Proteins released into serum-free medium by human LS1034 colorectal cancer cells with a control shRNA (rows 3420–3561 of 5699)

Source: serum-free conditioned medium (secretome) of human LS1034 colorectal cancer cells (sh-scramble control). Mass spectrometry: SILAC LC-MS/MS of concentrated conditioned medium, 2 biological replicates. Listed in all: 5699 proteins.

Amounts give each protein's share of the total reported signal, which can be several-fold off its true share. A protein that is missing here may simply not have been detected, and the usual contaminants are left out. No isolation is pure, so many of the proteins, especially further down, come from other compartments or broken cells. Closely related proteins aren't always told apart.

  Probable ATP-dependent RNA helicase DDX27 (DDX27) [Q96GQ7]; 4.7 ppm, usual location: nucleus and nucleolus
  Protein unc-45 homolog A (UNC45A) [Q9H3U1]; 4.7 ppm, usual location: cytoplasm and perinuclear region
  FYVE and coiled-coil domain-containing protein 1 (FYCO1) [Q9BQS8]; 4.6 ppm, usual location: cytoplasmic vesicle and autophagosome
  Carboxypeptidase N catalytic chain (CPN1) [P15169]; 4.6 ppm, usual location: secreted and extracellular space
  Non-homologous end-joining factor 1 (NHEJ1) [Q9H9Q4]; 4.6 ppm, usual location: nucleus and chromosome
  Mitochondrial inner membrane m-AAA protease component paraplegin (SPG7) [Q9UQ90]; 4.6 ppm, found in 1 of 2, usual location: mitochondrion
  Pituitary tumor-transforming gene 1 protein-interacting protein (PTTG1IP) [P53801]; 4.6 ppm, usual location: membrane and cytoplasm
  GDP-fucose protein O-fucosyltransferase 4 (FUT11) [Q495W5]; 4.6 ppm, usual location: endoplasmic reticulum
  Zinc finger CCCH domain-containing protein 13 (ZC3H13) [Q5T200]; 4.6 ppm, usual location: nucleus and nucleoplasm
  Protein-glutamine gamma-glutamyltransferase 2 (TGM2) [P21980]; 4.6 ppm, usual location: cytoplasm and cytosol
  Molybdenum cofactor sulfurase (MOCOS) [Q96EN8]; 4.6 ppm
  Ribose-phosphate pyrophosphokinase 1 (PRPS1) [P60891]; 4.6 ppm
  DNA-directed RNA polymerases I, II, and III subunit RPABC1 (POLR2E) [P19388]; 4.6 ppm, usual location: nucleus and nucleolus
  Spatacsin (SPG11) [Q96JI7]; 4.6 ppm, usual location: cytoplasm and cytosol
  Chromodomain-helicase-DNA-binding protein 1 (CHD1) [O14646]; 4.6 ppm, usual location: nucleus and cytoplasm
  NHS-like protein 3 (NHSL3) [Q9P206]; 4.6 ppm
  Gamma-aminobutyric acid receptor-associated protein-like 1 (GABARAPL1) [Q9H0R8]; 4.6 ppm, usual location: cytoplasmic vesicle and autophagosome
  Homeobox protein cut-like 1 (CUX1) [P39880]; 4.6 ppm, usual location: nucleus
  Coiled-coil domain-containing protein 144A (CCDC144A/CCDC144BP) [A2RUR9]; 4.6 ppm
  Four and a half LIM domains protein 3 (FHL3) [Q13643]; 4.6 ppm, usual location: nucleus and cytoplasm
  Nuclear RNA export factor 1 (NXF1) [Q9UBU9]; 4.6 ppm, usual location: nucleus and nucleoplasm
  G patch domain-containing protein 8 (GPATCH8) [Q9UKJ3]; 4.6 ppm
  [F-actin]-monooxygenase MICAL3 (MICAL3) [Q7RTP6]; 4.6 ppm, usual location: cytoplasm and cell cortex
  Cytochrome c oxidase subunit 5B, mitochondrial (COX5B) [P10606]; 4.5 ppm, usual location: mitochondrion
  GTP-binding protein Rheb (RHEB) [Q15382]; 4.5 ppm, usual location: endomembrane system and lysosome
  Survival motor neuron protein (SMN1) [Q16637]; 4.5 ppm, usual location: nucleus and gem
  Splicing factor, arginine/serine-rich 19 (SCAF1) [Q9H7N4]; 4.5 ppm, usual location: nucleus
  Zinc finger Ran-binding domain-containing protein 2 (ZRANB2) [O95218]; 4.5 ppm, usual location: nucleus
  Carbonic anhydrase 13 (CA13) [Q8N1Q1]; 4.5 ppm
  Pre-mRNA-processing factor 39 (PRPF39) [Q86UA1]; 4.5 ppm, usual location: nucleus
  Sarcolemmal membrane-associated protein (SLMAP) [Q14BN4]; 4.5 ppm, usual location: cell membrane and sarcolemma
  YTH domain-containing protein 1 (YTHDC1) [Q96MU7]; 4.5 ppm, usual location: nucleus
  6-phosphofructo-2-kinase/fructose-2,6-bisphosphatase 2 (PFKFB2) [O60825]; 4.5 ppm
  Grancalcin (GCA) [P28676]; 4.5 ppm, usual location: cytoplasm and cytoplasmic granule membrane
  ATPase WRNIP1 (WRNIP1) [Q96S55]; 4.5 ppm, usual location: nucleus and cytoplasm
  Regulation of nuclear pre-mRNA domain-containing protein 2 (RPRD2) [Q5VT52]; 4.5 ppm
  MRG/MORF4L-binding protein (MRGBP) [Q9NV56]; 4.5 ppm, usual location: nucleus
  Heat shock-related 70 kDa protein 2 (HSPA2) [P54652]; 4.5 ppm, usual location: cytoplasm and cytoskeleton
  Lethal(2) giant larvae protein homolog 1 (LLGL1) [Q15334]; 4.4 ppm, usual location: early endosome membrane and Golgi
  Acyl-CoA-binding domain-containing protein 6 (ACBD6) [Q9BR61]; 4.4 ppm, usual location: cytoplasm and nucleus
  MAGUK p55 subfamily member 7 (MPP7) [Q5T2T1]; 4.4 ppm, usual location: membrane and lateral cell membrane
  cGMP-dependent 3',5'-cyclic phosphodiesterase (PDE2A) [O00408]; 4.4 ppm, usual location: cell membrane and mitochondrion
  Protein FAM136A (FAM136A) [Q96C01]; 4.4 ppm
  WASH complex subunit 3 (WASHC3) [Q9Y3C0]; 4.4 ppm, usual location: early endosome
  Sphingomyelin phosphodiesterase (SMPD1) [P17405]; 4.4 ppm, usual location: lysosome and lipid droplet
  COMM domain-containing protein 10 (COMMD10) [Q9Y6G5]; 4.4 ppm, usual location: cytoplasm and nucleus
  Homocysteine-responsive endoplasmic reticulum-resident ubiquitin-like domain member 1 protein (HERPUD1) [Q15011]; 4.4 ppm, usual location: endoplasmic reticulum
  Acetyl-CoA carboxylase 1 (ACACA) [Q13085]; 4.4 ppm, usual location: cytoplasm and cytosol
  Acyl-coenzyme A thioesterase 11 (ACOT11) [Q8WXI4]; 4.4 ppm, usual location: mitochondrion and cytoplasm
  Nucleolar protein 3 (NOL3) [O60936]; 4.4 ppm, usual location: nucleus and nucleolus
  Zinc finger CCCH domain-containing protein 8 (ZC3H8) [Q8N5P1]; 4.4 ppm, usual location: nucleus
  TBC1 domain family member 15 (TBC1D15) [Q8TC07]; 4.4 ppm, usual location: cytoplasm
  WD repeat, SAM and U-box domain-containing protein 1 (WDSUB1) [Q8N9V3]; 4.4 ppm
  Glucose 1,6-bisphosphate synthase (PGM2L1) [Q6PCE3]; 4.4 ppm, usual location: cytoplasm and cytosol
  Chloride intracellular channel protein 5 (CLIC5) [Q9NZA1]; 4.4 ppm, usual location: cytoplasm and cytoskeleton
  E3 ubiquitin-protein ligase RNF14 (RNF14) [Q9UBS8]; 4.3 ppm, usual location: cytoplasm and nucleus
  8-oxo-dGDP phosphatase NUDT18 (NUDT18) [Q6ZVK8]; 4.3 ppm
  E3 ubiquitin-protein ligase Jade-2 (JADE2) [Q9NQC1]; 4.3 ppm
  AN1-type zinc finger protein 5 (ZFAND5) [O76080]; 4.3 ppm, usual location: cytoplasm
  E3 ubiquitin-protein ligase TRIP12 (TRIP12) [Q14669]; 4.3 ppm, usual location: nucleus and nucleoplasm
  Nesprin-2 (SYNE2) [Q8WXH0]; 4.3 ppm, usual location: nucleus and sarcoplasmic reticulum membrane
  pre-mRNA 3' end processing protein WDR33 (WDR33) [Q9C0J8]; 4.3 ppm, usual location: nucleus
  THO complex subunit 1 (THOC1) [Q96FV9]; 4.3 ppm, usual location: nucleus and nucleoplasm
  Active breakpoint cluster region-related protein (ABR) [Q12979]; 4.3 ppm, usual location: cell projection and dendritic spine
  Hepatocyte nuclear factor 1-alpha (HNF1A) [P20823]; 4.3 ppm, usual location: nucleus
  Myotubularin-related protein 5 (SBF1) [O95248]; 4.3 ppm, usual location: cytoplasm and perinuclear region
  Arrestin-C (ARR3) [P36575]; 4.3 ppm, usual location: photoreceptor inner segment and cell projection
  Box C/D snoRNA protein 1 (ZNHIT6) [Q9NWK9]; 4.3 ppm
  Plasma serine protease inhibitor (SERPINA5) [P05154]; 4.3 ppm, usual location: secreted and extracellular space
  Pygopus homolog 2 (PYGO2) [Q9BRQ0]; 4.3 ppm, usual location: nucleus
  Protein FAM118B (FAM118B) [Q9BPY3]; 4.3 ppm, usual location: nucleus and cajal body
  Phosphoinositide-3-kinase-interacting protein 1 (PIK3IP1) [Q96FE7]; 4.3 ppm, usual location: cell membrane
  Kelch repeat and BTB domain-containing protein 4 (KBTBD4) [Q9NVX7]; 4.3 ppm
  Matrix metalloproteinase-14 (MMP14) [P50281]; 4.3 ppm, usual location: cell membrane and melanosome
  Stromal membrane-associated protein 2 (SMAP2) [Q8WU79]; 4.3 ppm, usual location: cytoplasm
  Negative elongation factor C/D (NELFCD) [Q8IXH7]; 4.3 ppm, usual location: nucleus
  Zinc finger CCHC domain-containing protein 3 (ZCCHC3) [Q9NUD5]; 4.2 ppm, usual location: cytoplasm
  Tetratricopeptide repeat protein 19, mitochondrial (TTC19) [Q6DKK2]; 4.2 ppm, usual location: mitochondrion
  Protein enabled homolog (ENAH) [Q8N8S7]; 4.2 ppm, usual location: cytoplasm and cytoskeleton
  Centrosomal protein of 44 kDa (CEP44) [Q9C0F1]; 4.2 ppm, usual location: cytoplasm and cytoskeleton
  Kynurenine--oxoglutarate transaminase 1 (KYAT1) [Q16773]; 4.2 ppm, usual location: cytoplasm and cytosol
  28S rRNA (uridine-N(3))-methyltransferase (SPOUT1) [Q5T280]; 4.2 ppm, usual location: cytoplasm and cytoskeleton
  Protein CIP2A (CIP2A) [Q8TCG1]; 4.2 ppm, usual location: cytoplasm and chromosome
  Protein phosphatase 1 regulatory subunit 14B (PPP1R14B) [Q96C90]; 4.2 ppm, usual location: cytoplasm
  Vacuolar protein sorting-associated protein 45 (VPS45) [Q9NRW7]; 4.2 ppm, usual location: Golgi and endosome membrane
  Extended synaptotagmin-2 (ESYT2) [A0FGR8]; 4.2 ppm, usual location: cell membrane and endoplasmic reticulum
  Proteasome activator complex subunit 4 (PSME4) [Q14997]; 4.2 ppm, usual location: cytoplasm and cytosol
  Caspase-4 (CASP4) [P49662]; 4.2 ppm, usual location: cytoplasm and cytosol
  Serine palmitoyltransferase 1 (SPTLC1) [O15269]; 4.2 ppm, usual location: endoplasmic reticulum
  Betaine--homocysteine S-methyltransferase 1 (BHMT) [Q5I597]; 4.2 ppm, usual location: cytoplasm and cytosol
  Protein Red (IK) [Q13123]; 4.2 ppm, usual location: nucleus and nucleoplasm
  52 kDa repressor of the inhibitor of the protein kinase (THAP12) [O43422]; 4.2 ppm
  Fibroblast growth factor receptor 3 (FGFR3) [P22607]; 4.2 ppm, usual location: cell membrane and cytoplasmic vesicle
  Chaperone Ric-8A (RIC8A) [Q9NPQ8]; 4.2 ppm, usual location: cytoplasm and cell cortex
  WD repeat domain-containing protein 83 (WDR83) [Q9BRX9]; 4.2 ppm, usual location: cytoplasm and lysosome
  Vacuolar protein sorting-associated protein 18 homolog (VPS18) [Q9P253]; 4.2 ppm, usual location: late endosome membrane and lysosome
  Adipogenesis regulatory factor (ADIRF) [Q15847]; 4.2 ppm, usual location: nucleus
  Protein Dr1 (DR1) [Q01658]; 4.2 ppm, usual location: nucleus
  Outer kinetochore KNL1 complex subunit KNL1 (KNL1) [Q8NG31]; 4.2 ppm, usual location: nucleus and chromosome
  Cytospin-A (SPECC1L) [Q69YQ0]; 4.2 ppm, usual location: cytoplasm and cytoskeleton
  Cilia- and flagella-associated protein 298 (CFAP298) [P57076]; 4.2 ppm, usual location: cytoplasm and cytoskeleton
  Hyaluronan mediated motility receptor (HMMR) [O75330]; 4.1 ppm, usual location: cell surface and cytoplasm
  Transcription termination factor 3, mitochondrial (MTERF3) [Q96E29]; 4.1 ppm, usual location: mitochondrion
  RNA-binding protein 28 (RBM28) [Q9NW13]; 4.1 ppm, usual location: nucleus and nucleolus
  DNA topoisomerase 2-beta (TOP2B) [Q02880]; 4.1 ppm, usual location: nucleus and nucleolus
  Gigaxonin (GAN) [Q9H2C0]; 4.1 ppm, usual location: cytoplasm and cytoskeleton
  E3 ubiquitin-protein ligase RNF31 (RNF31) [Q96EP0]; 4.1 ppm, usual location: cytoplasm
  Calmodulin-regulated spectrin-associated protein 3 (CAMSAP3) [Q9P1Y5]; 4.1 ppm, usual location: cytoplasm and cytoskeleton
  DnaJ homolog subfamily C member 3 (DNAJC3) [Q13217]; 4.1 ppm, usual location: endoplasmic reticulum
  Kinase D-interacting substrate of 220 kDa (KIDINS220) [Q9ULH0]; 4.1 ppm, usual location: membrane and late endosome
  Probable tRNA(His) guanylyltransferase (THG1L) [Q9NWX6]; 4.1 ppm, usual location: cytoplasm and mitochondrion
  Glycoprotein-N-acetylgalactosamine 3-beta-galactosyltransferase 1 (C1GALT1) [Q9NS00]; 4.1 ppm, usual location: membrane
  Laminin subunit alpha-4 (LAMA4) [Q16363]; 4.1 ppm, usual location: secreted and extracellular space
  E3 ubiquitin-protein ligase ZFP91 (ZFP91) [Q96JP5]; 4.1 ppm, usual location: nucleus
  Ribonucleoprotein PTB-binding 1 (RAVER1) [Q8IY67]; 4.1 ppm, usual location: nucleus and cytoplasm
  Flotillin-2 (FLOT2) [Q14254]; 4.1 ppm, usual location: cell membrane and membrane
  LLGL scribble cell polarity complex component 2 (LLGL2) [Q6P1M3]; 4.1 ppm, usual location: cytoplasm
  Unconventional myosin-VI (MYO6) [Q9UM54]; 4.1 ppm, usual location: Golgi and nucleus
  Serine/threonine-protein kinase PAK 4 (PAK4) [O96013]; 4.1 ppm, usual location: cytoplasm
  tRNA endonuclease ANKZF1 (ANKZF1) [Q9H8Y5]; 4.1 ppm, found in 1 of 2, usual location: cytoplasm
  Epoxide hydrolase 1 (EPHX1) [P07099]; 4.1 ppm, usual location: microsome membrane and endoplasmic reticulum
  Synaptogyrin-2 (SYNGR2) [O43760]; 4 ppm, usual location: cytoplasmic vesicle membrane and cytoplasmic vesicle
  Protein HGH1 homolog (HGH1) [Q9BTY7]; 4 ppm
  F-box only protein 3 (FBXO3) [Q9UK99]; 4 ppm, usual location: nucleus
  tRNA wybutosine-synthesizing protein 5 (TYW5) [A2RUC4]; 4 ppm
  Pleckstrin homology domain-containing family F member 2 (PLEKHF2) [Q9H8W4]; 4 ppm, usual location: early endosome membrane and endoplasmic reticulum
  Sorbin and SH3 domain-containing protein 2 (SORBS2) [O94875]; 4 ppm, usual location: cytoplasm and perinuclear region
  Protein-lysine N-methyltransferase EEF2KMT (EEF2KMT/FAM86B1/FAM86B2) [Q96G04]; 4 ppm, usual location: cytoplasm
  Arfaptin-2 (ARFIP2) [P53365]; 4 ppm, usual location: Golgi
  Tyrosine-protein phosphatase non-receptor type 12 (PTPN12) [Q05209]; 4 ppm, usual location: cytoplasm and cell junction
  cAMP-dependent protein kinase type I-beta regulatory subunit (PRKAR1B) [P31321]; 4 ppm, usual location: cell membrane
  Dynamin-like GTPase OPA1, mitochondrial (OPA1) [O60313]; 4 ppm, usual location: mitochondrion
  Non-receptor tyrosine-protein kinase TYK2 (TYK2) [P29597]; 4 ppm
  Protein arginine N-methyltransferase 7 (PRMT7) [Q9NVM4]; 4 ppm, usual location: cytoplasm and cytosol
  Trinucleotide repeat-containing gene 6C protein (TNRC6C) [Q9HCJ0]; 3.9 ppm
  Proline and serine-rich protein 1 (PROSER1) [Q86XN7]; 3.9 ppm, found in 1 of 2
  Tuberin (TSC2) [P49815]; 3.9 ppm, usual location: lysosome and cytoplasm
  Multiple epidermal growth factor-like domains protein 8 (MEGF8) [Q7Z7M0]; 3.9 ppm, usual location: membrane
  E3 ubiquitin-protein ligase BRE1B (RNF40) [O75150]; 3.9 ppm, usual location: nucleus
  Telomerase protein component 1 (TEP1) [Q99973]; 3.9 ppm, usual location: nucleus and chromosome
  Kelch-like ECH-associated protein 1 (KEAP1) [Q14145]; 3.9 ppm, usual location: cytoplasm and nucleus
  Phosphofurin acidic cluster sorting protein 1 (PACS1) [Q6VY07]; 3.9 ppm, usual location: Golgi